LOC108704467 (filamin-A isoform X4) in Xenopus laevis

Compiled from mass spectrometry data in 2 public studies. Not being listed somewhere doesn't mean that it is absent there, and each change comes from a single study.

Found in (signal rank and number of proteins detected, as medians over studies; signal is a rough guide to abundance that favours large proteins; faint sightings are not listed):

* oocytes  no. 230 of 5100 (1 study)

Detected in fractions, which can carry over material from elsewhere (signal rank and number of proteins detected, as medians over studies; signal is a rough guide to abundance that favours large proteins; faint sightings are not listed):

* egg extract, chromatin  no. 130 of 1200 (1 study)

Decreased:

* Rev1 depletion vs mock depletion, on UV-C treated sperm chromatin, in chromatin-bound proteins from sperm chromatin incubated in Xenopus laevis egg extract: 4-fold (n=4)